## Mus musculus Gatad1, GATA zinc finger domain-containing protein 1

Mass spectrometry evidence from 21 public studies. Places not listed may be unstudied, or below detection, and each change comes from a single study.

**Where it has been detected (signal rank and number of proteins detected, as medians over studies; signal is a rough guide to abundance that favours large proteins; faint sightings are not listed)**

astrocytes [no. 410 of 6200 (1 study)]
primary neurons [no. 2000 of 9200 (1 study)]
spermatogonia [no. 2900 of 7300 (1 study)]
round spermatids [no. 2900 of 7000 (1 study)]
spermatocytes [no. 2900 of 7000 (1 study)]
CGR8 cells [no. 2800 of 6000 (1 study)]
calvaria [no. 2800 of 4600 (1 study)]
brain endothelial cells [no. 3800 of 7200 (1 study)]
head [no. 3400 of 5800 (1 study)]
embryo [no. 3400 of 5700 (1 study)]
muscle stem cells [no. 3800 of 6900 (1 study)]
microglia [no. 4300 of 7000 (3 studies, 2800 to 6300)]
MIN6 cells [no. 5000 of 8300 (1 study)]
forearm bone [no. 4400 of 6400 (1 study)]
pluripotent stem cells [no. 4700 of 7000 (1 study)]
anterior presomitic mesoderm [no. 5000 of 7500 (1 study)]
somites [no. 5200 of 7500 (1 study)]

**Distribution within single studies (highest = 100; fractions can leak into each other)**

fractions of neural stem cells: nucleus 100, whole 30, cytosol 20

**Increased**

subcellular fractions of mouse Ba/F3 cells expressing FLT3-ITD in the juxtamembrane domain; midostaurin (100 nM, 24 h) vs untreated: 2.3-fold (n=3)
mouse embryonic fibroblasts and early iPSC colonies during reprogramming with Yamanaka factors; CYLD-deficient vs wild-type, day 3 of reprogramming: 1.9-fold (n=3)
chromatin purified by SPACE from 46C mouse embryonic stem cells; 2i + LIF medium vs serum + LIF medium: 1.6-fold (n=2)
mouse embryonic stem cell-derived gastruloids; 96 h vs 0 h: quantified only in 96 h (n=3)
sorted male germ cells from mouse testis; round spermatids vs late diplotene spermatocytes: quantified only in Round spermatids (n=3)
sorted male germ cells from mouse testis; zygotene vs leptotene spermatocytes: 2.3-fold (n=3)
subcutaneous white adipose tissue of male C57BL/6J mice; cold (5 °C) vs thermoneutral (30 °C), 3 weeks: 5.5-fold (n=5)

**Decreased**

primary B cells from mouse lymph nodes; activated vs naive: 6.8-fold (n=3)
CD19+ B cells sorted from lymph nodes of adult C57BL/6 mice; LPS and IL-4 (24 h) vs naive: 1.6-fold (n=3)
B cells purified from lymph nodes of adult C57BL/6 mice; anti-IgM (40 h) vs naive: 1.9-fold (n=3)
B cells purified from lymph nodes of adult C57BL/6 mice; anti-IgM + anti-CD40 (40 h) vs naive: 2.3-fold (n=3)
B cells purified from lymph nodes of adult C57BL/6 mice; anti-IgM + anti-CD40 + IL-4 (40 h) vs naive: 1.9-fold (n=3)
B cells purified from lymph nodes of adult C57BL/6 mice; anti-IgM + IL-4 (40 h) vs naive: 1.8-fold (n=3)
membrane fraction of bone marrow cells from INR leukemic mice co-cultured with bone marrow endothelial cells; Compound 27 Elovl1 inhibitor (7 days) vs vehicle: 3.3-fold (n=3)
mouse Hepa1-6 hepatoma cells; 6-AN/Cys@ZIF-8 (24 h) vs untreated: 1.6-fold (n=4)

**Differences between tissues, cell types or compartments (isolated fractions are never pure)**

mouse neural stem cells; nucleus vs whole cell input: 3.3-fold higher (n=4)
mouse neural stem cells; nucleus vs cytosol: 4.7-fold higher (n=4)